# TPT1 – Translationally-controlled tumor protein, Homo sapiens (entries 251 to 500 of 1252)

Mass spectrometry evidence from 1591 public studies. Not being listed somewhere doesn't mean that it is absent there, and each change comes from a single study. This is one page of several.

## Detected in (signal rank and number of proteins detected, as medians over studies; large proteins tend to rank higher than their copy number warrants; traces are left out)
• pancreatic duct-like organoids	#400 of 5200 (2 studies, 280 to 520)
• mature monocyte-derived dendritic cells (Homo sapiens with human herpesvirus 1)	#340 of 3800 (1 study)
• metastatic tumor	#250 of 2100 (1 study)
• LN-18 cells	#260 of 2300 (1 study)
• hTERT-BJ-5ta fibroblasts	#270 of 2300 (1 study)
• HCT-15 cells	#430 of 5900 (2 studies, 220 to 630)
• Huh7 cells (Homo sapiens with MERS coronavirus)	#460 of 6900 (1 study)
• iPSC-derived midbrain dopaminergic neurons	#470 of 6800 (2 studies, 460 to 480)
• HEK293T cells	#400 of 4900 (49 studies, middle half 270 to 610)
• HepaRG cells	#270 of 2200 (3 studies, 210 to 590)
• AMO-1 cells	#360 of 3900 (2 studies, 330 to 390)
• glioblastoma stem cells	#340 of 3400 (1 study)
• SK-N-SH cells (Homo sapiens with Severe acute respiratory syndrome coronavirus 2)	#400 of 4600 (1 study)
• oral squamous cell carcinoma	#390 of 4600 (1 study)
• monocyte-derived mature dendritic cells	#360 of 3900 (1 study)
• SK-N-SH cells (Homo sapiens with Japanese encephalitis virus)	#330 of 3200 (1 study)
• ERα-CALUX cells	#400 of 4700 (1 study)
• SNU-423 cells	#480 of 6600 (1 study)
• HPAF-II cells	#360 of 3800 (2 studies, 260 to 470)
• mature monocyte-derived dendritic cells (Homo sapiens with human herpesvirus 2)	#360 of 3800 (1 study)
• HSC-6 cells	#340 of 3200 (1 study)
• MDA-MB-231 cells	#380 of 4100 (40 studies, middle half 290 to 470)
• alveolar type 2 epithelial cells	#300 of 2600 (1 study)
• C3A cells	#350 of 3400 (1 study)
• DU145 cells	#470 of 6200 (2 studies, 440 to 490)
• trophoblast stem cells	#430 of 5200 (2 studies, 410 to 460)
• MO3.13 cells	#250 of 1700 (3 studies, 110 to 380)
• leukemic stem/progenitor cells	#530 of 7800 (1 study)
• monocyte-derived mature dendritic cells (Homo sapiens with Human alphaherpesvirus 1)	#380 of 3900 (1 study)
• cholangiocytes	#520 of 7500 (1 study)
• neural progenitor cells	#460 of 5700 (5 studies, 140 to 660)
• lung microvascular endothelial cells	#410 of 4600 (1 study)
• HPAC cells	#400 of 4300 (2 studies, 260 to 530)
• testicular peritubular cells	#310 of 2600 (2 studies, 170 to 450)
• OECM-1 cells	#500 of 6700 (1 study)
• SK-MEL-28 cells	#510 of 7000 (2 studies, 480 to 540)
• amygdala	#260 of 1700 (1 study)
• monocyte-derived mature dendritic cells (Homo sapiens with Human alphaherpesvirus 2)	#380 of 3900 (1 study)
• H9 embryonic stem cells	#420 of 4600 (1 study)
• MM.1S cells	#470 of 5600 (8 studies, middle half 320 to 550)
• monocyte-derived macrophages	#410 of 4300 (9 studies, middle half 300 to 790)
• H1299 cells	#540 of 7300 (3 studies, 260 to 670)
• LGG275 astrocytoma cells	#460 of 5300 (1 study)
• T-REx-293 cells	#530 of 7100 (2 studies, 360 to 700)
• A431/CCKBR cells	#380 of 3500 (1 study)
• NT2 cells	#500 of 6100 (2 studies, 330 to 660)
• GP2d cells	#500 of 6200 (1 study)
• SK-MEL-2 cells	#520 of 6600 (1 study)
• KM12C cells	#520 of 6800 (1 study)
• NCH82 cells	#320 of 2600 (1 study)
• liver sinusoidal endothelial cells	#530 of 6800 (1 study)
• breast cell lines	#310 of 2300 (1 study)
• MelJuSo cells	#450 of 5000 (2 studies, 310 to 600)
• NT2-D1 cells	#450 of 4800 (1 study)
• induced pluripotent stem cells	#540 of 7000 (20 studies, middle half 340 to 1200)
• PC-3 cells	#460 of 5200 (11 studies, middle half 200 to 570)
• NBL-S cells	#400 of 3900 (1 study)
• fibroblasts	#490 of 5700 (6 studies, 190 to 1200)
• Caco-2 cells (Homo sapiens with Severe acute respiratory syndrome coronavirus 2)	#460 of 5100 (4 studies, 240 to 760)
• cerebral organoids	#490 of 5700 (8 studies, middle half 400 to 650)
• Expi293F cells	#380 of 3400 (1 study)
• ocular surface	#260 of 1600 (1 study)
• U2OS cells	#460 of 5000 (19 studies, middle half 390 to 590)
• U251 cells	#490 of 5400 (3 studies, 210 to 1400)
• K029A cells	#540 of 6600 (1 study)
• OVCAR-3 cells	#570 of 7300 (3 studies, 310 to 1300)
• RD cells	#580 of 7700 (2 studies, 480 to 690)
• KM12 cells	#490 of 5500 (2 studies, 410 to 580)
• dental pulp stem cells	#440 of 4400 (1 study)
• thrombus	#320 of 2300 (1 study)
• K562 cells	#520 of 5900 (23 studies, middle half 390 to 810)
• HUVEC	#530 of 6300 (6 studies, 310 to 1600)
• A549 cells	#530 of 6200 (29 studies, middle half 420 to 670)
• HaCaT cells	#320 of 2300 (10 studies, middle half 260 to 390)
• bone marrow leukemic blasts	#320 of 2200 (1 study)
• ARPE-19 cells	#550 of 6600 (2 studies, 470 to 640)
• SCC-25 cells	#390 of 3300 (1 study)
• HAP1 cells	#570 of 7100 (11 studies, middle half 260 to 820)
• HL-60 cells	#460 of 4600 (6 studies, 210 to 1100)
• carotid artery	#320 of 2200 (1 study)
• C1R cells	#320 of 2200 (1 study)
• THP-1 macrophages (Homo sapiens with Vaccinia virus)	#580 of 7200 (1 study)
• A431 cells	#540 of 6200 (4 studies, 210 to 980)
• cervical squamous cell carcinoma cells	#550 of 6300 (1 study)
• SW620 cells	#490 of 5000 (6 studies, 320 to 890)
• umbilical vein endothelial cells	#440 of 4100 (6 studies, 120 to 890)
• RC-K8 cells	#610 of 7800 (1 study)
• T-ALL cells	#480 of 4800 (2 studies, 220 to 740)
• NLF cells	#420 of 3600 (1 study)
• pancreatic stellate cells	#360 of 2600 (2 studies, 300 to 420)
• bone marrow mesenchymal stem cells	#440 of 4000 (3 studies, 380 to 1600)
• pluripotent stem cells	#530 of 5600 (1 study)
• HCC827 cells	#470 of 4500 (2 studies, 430 to 510)
• Kasumi-1 cells	#470 of 4500 (3 studies, 260 to 510)
• choroid plexus organoids	#560 of 6300 (1 study)
• 3D intestinal model	#230 of 1100 (1 study)
• muscle-tendon tissue	#390 of 3000 (1 study)
• cancer-associated fibroblasts	#580 of 6700 (2 studies, 540 to 620)
• aortic smooth muscle cells	#520 of 5300 (1 study)
• Caki-1 cells	#300 of 1700 (2 studies, 130 to 470)
• 1BR3-hTERT cells	#630 of 7400 (1 study)
• HepAD38 cells	#480 of 4400 (1 study)
• OPM-2 cells	#660 of 8100 (1 study)
• iPSC-derived cardiac cells	#610 of 6800 (1 study)
• dermal fibroblasts	#540 of 5300 (10 studies, middle half 330 to 940)
• ovarian tumor	#630 of 7300 (3 studies, 420 to 680)
• SH-SY5Y cells	#620 of 7100 (16 studies, middle half 390 to 740)
• cultured cancer cells	#670 of 8300 (1 study)
• Calu-3 cells (Homo sapiens with Severe acute respiratory syndrome coronavirus 2)	#640 of 7400 (4 studies, 400 to 820)
• bone marrow	#460 of 3800 (2 studies, 390 to 530)
• astrocytes (Homo sapiens with Severe acute respiratory syndrome coronavirus 2)	#560 of 5600 (1 study)
• MOLT-4 cells	#560 of 5600 (2 studies, 470 to 640)
• iPSC-derived cardiomyocyte differentiation culture	#490 of 4400 (1 study)
• Merkel cell carcinoma xenograft tumor (Homo sapiens with Mus musculus)	#780 of 11000 (1 study)
• VCaP cells	#590 of 6300 (2 studies, 580 to 600)
• WM-266-4 cells	#370 of 2500 (1 study)
• brain organoids (Homo sapiens with Oropouche virus)	#540 of 5200 (1 study)
• SK-N-SH cells	#430 of 3300 (1 study)
• LS174T cells	#520 of 4700 (2 studies, 390 to 650)
• Ewing sarcoma xenograft tumors (Homo sapiens with Mus musculus)	#560 of 5600 (1 study)
• PNT1A cells	#550 of 5300 (1 study)
• monocyte-derived dendritic cells	#350 of 2100 (1 study)
• OV231 cells	#640 of 7200 (1 study)
• pancreatic tumor	#670 of 7600 (3 studies, 320 to 1200)
• lentoid bodies	#710 of 8700 (1 study)
• neuroblastoma cells	#370 of 2300 (2 studies, 230 to 500)
• OCI-AML3 cells	#500 of 4300 (3 studies, 270 to 980)
• coronary artery endothelial cells	#480 of 3900 (4 studies, 310 to 1100)
• DAOY cells	#590 of 5900 (2 studies, 570 to 610)
• A2780 cells	#600 of 6100 (4 studies, 320 to 1200)
• valve interstitial cells	#670 of 7600 (1 study)
• BJ fibroblasts	#380 of 2500 (1 study)
• placenta barrier model	#650 of 7000 (1 study)
• BT-474 cells	#590 of 5800 (4 studies, 480 to 1200)
• UM-UC-3 cells	#500 of 4100 (2 studies, 220 to 780)
• H4 neuroglioma cells	#460 of 3500 (1 study)
• 786-O cells	#310 of 1600 (1 study)
• KM12SM cells	#640 of 6700 (1 study)
• iPSC-derived microglia	#540 of 4800 (4 studies, 270 to 760)
• COR-L24 cells	#720 of 8500 (1 study)
• visceral adipose tissue	#370 of 2300 (3 studies, 300 to 1100)
• colorectal tumor	#500 of 4000 (5 studies, 340 to 1400)
• MKN cells	#370 of 2200 (1 study)
• infrarenal aorta	#380 of 2300 (1 study)
• cortical neurons	#370 of 2200 (1 study)
• LP-1 cells	#720 of 8100 (1 study)
• prostate cancer organoids	#670 of 7100 (1 study)
• AsPC-1 cells	#500 of 4000 (3 studies, 290 to 590)
• HT-29 cells	#670 of 7100 (6 studies, 220 to 1300)
• OKF6/TERT1 cells	#510 of 4100 (1 study)
• neural stem cell spheroids	#410 of 2600 (1 study)
• right atrium	#580 of 5200 (2 studies, 480 to 680)
• BxPC-3 cells	#430 of 2800 (4 studies, 170 to 600)
• SiHa cells (Homo sapiens with Human papillomavirus type 16)	#500 of 3900 (1 study)
• LX-2 cells	#690 of 7300 (2 studies, 460 to 920)
• type 2 skeletal muscle fibers	#350 of 1900 (1 study)
• BT-549 cells	#620 of 5900 (4 studies, 390 to 740)
• AML cells	#620 of 5800 (4 studies, 550 to 1100)
• HFE145 cells	#400 of 2400 (1 study)
• NCI-H660 cells	#790 of 9500 (1 study)
• MIA PaCa-2 cells	#580 of 5200 (12 studies, middle half 270 to 650)
• bile duct	#560 of 4600 (1 study)
• HSMM-C3 cells	#530 of 4100 (1 study)
• Huh1 cells	#630 of 5900 (2 studies, 290 to 970)
• MCF10A cells	#550 of 4500 (10 studies, middle half 310 to 660)
• HEK293 cells	#610 of 5400 (53 studies, middle half 310 to 950)
• esophageal epithelium	#410 of 2500 (1 study)
• T47D cells	#540 of 4300 (8 studies, middle half 450 to 650)
• femoral artery	#500 of 3600 (1 study)
• epidermis of skin equivalent	#500 of 3700 (1 study)
• H1944 cells	#430 of 2700 (1 study)
• stem cell-derived cardiomyocyte aggregates	#520 of 4000 (1 study)
• MEG-01 cells	#720 of 7300 (2 studies, 280 to 1200)
• left atrium	#610 of 5300 (1 study)
• T cells	#520 of 3900 (6 studies, 21 to 1400)
• endometrial stromal cells	#300 of 1300 (1 study)
• premotor cortex	#510 of 3700 (1 study)
• pericytes	#680 of 6500 (1 study)
• MCF7 and T47D cells	#730 of 7400 (1 study)
• umbilical cord blood	#400 of 2200 (1 study)
• dental pulp	#250 of 870 (1 study)
• SU-DIPGXIII cells	#440 of 2600 (1 study)
• dorsolateral prefrontal cortex	#450 of 2800 (1 study)
• frontal lobe	#460 of 3000 (1 study)
• iPSC-derived skeletal muscle cells	#290 of 1200 (1 study)
• 3D intestinal model (Homo sapiens with Entamoeba histolytica)	#300 of 1200 (1 study)
• MV4-11 cells	#690 of 6300 (6 studies, 82 to 1100)
• NALM-6 cells	#780 of 8100 (1 study)
• iPSC-derived macrophages	#580 of 4500 (4 studies, 410 to 1900)
• MDA-MB-468 cells	#650 of 5600 (5 studies, 140 to 770)
• C-28/I2 cells	#540 of 3800 (1 study)
• DKFZ-BT40 cells	#660 of 5600 (1 study)
• blood platelets	#440 of 2600 (4 studies, 360 to 1100)
• MDA-MB-231-LM2 cells	#660 of 5600 (1 study)
• H4 cells	#630 of 5100 (1 study)
• HFFF2 cells	#720 of 6700 (1 study)
• cardiac fibroblasts	#500 of 3200 (2 studies, 370 to 630)
• Burkitt lymphoma tumor	#620 of 4900 (1 study)
• hepatocyte spheroids	#500 of 3200 (3 studies, 490 to 820)
• bronchial epithelial cells	#540 of 3600 (2 studies, 120 to 950)
• MAST109 cells	#830 of 8700 (1 study)
• gastric cancer cell lines	#770 of 7500 (1 study)
• iPSC-derived retinal pigment epithelium	#780 of 7600 (1 study)
• retina	#570 of 4100 (2 studies, 410 to 740)
• ChiPS4 cells	#560 of 3900 (1 study)
• subcutaneous adipose tissue	#500 of 3100 (4 studies, 120 to 1000)
• gingival fibroblasts (Homo sapiens with Human alphaherpesvirus 1)	#650 of 5200 (1 study)
• hepatic stellate cells	#730 of 6400 (1 study)
• tonsil	#540 of 3600 (2 studies, 540 to 550)
• cardiac organoids	#660 of 5200 (2 studies, 650 to 660)
• EA.hy926 cells	#810 of 7900 (2 studies, 760 to 850)
• Hs 578T cells	#680 of 5600 (2 studies, 430 to 940)
• aortic valve	#560 of 3800 (1 study)
• cerebral cortex	#680 of 5500 (5 studies, 510 to 1100)
• left ventricle myocardium	#470 of 2700 (3 studies, 270 to 1200)
• type 1 skeletal muscle fibers	#400 of 1900 (1 study)
• semen	#390 of 1800 (1 study)
• tear fluid	#480 of 2700 (6 studies, 210 to 880)
• NB1 cells	#840 of 8300 (2 studies, 740 to 950)
• LS180 cells	#960 of 11000 (1 study)
• LM3 cells	#670 of 5300 (1 study)
• SUIT-2 cells	#460 of 2500 (1 study)
• mesangial cells	#770 of 6800 (1 study)
• medulla oblongata	#500 of 2900 (1 study)
• soleus muscle	#640 of 4700 (2 studies, 250 to 1000)
• cortex-derived Silk-Ovarioids	#220 of 580 (1 study)
• CuFi-5 cells	#570 of 3700 (1 study)
• skeletal muscle fibers	#460 of 2400 (5 studies, 310 to 590)
• DKFZ-BT66 cells	#710 of 5700 (1 study)
• embryonic stem cells	#790 of 7100 (6 studies, 380 to 1100)
• Caki-2 cells	#280 of 910 (1 study)
• CD4+CCR6+ T cells	#670 of 5000 (1 study)
• neutrophils	#510 of 2900 (5 studies, 200 to 710)
• naive pluripotent stem cells	#620 of 4300 (1 study)
• LNCaP cells	#600 of 4000 (7 studies, 270 to 2300)
• HCCLM3 cells	#730 of 5800 (1 study)
• NCI-H23 cells	#700 of 5400 (2 studies, 430 to 980)
• foreskin fibroblasts	#520 of 3000 (3 studies, 240 to 1100)
• Ishikawa cells	#700 of 5400 (2 studies, 260 to 1200)
• SiHa cells	#360 of 1400 (1 study)
• SCaBER cells	#710 of 5400 (1 study)
• low-density neutrophils	#550 of 3200 (1 study)
• Calu-3 cells	#840 of 7400 (2 studies, 720 to 960)
• C-33 A cells	#360 of 1400 (1 study)
• oocytes	#420 of 1900 (1 study)
• regulatory T cells	#540 of 3100 (1 study)
• esophagus	#570 of 3400 (5 studies, 210 to 1100)
• Mast97 cells	#910 of 8700 (1 study)
• A673 cells	#750 of 5900 (2 studies, 290 to 1200)
• meningioma	#450 of 2100 (1 study)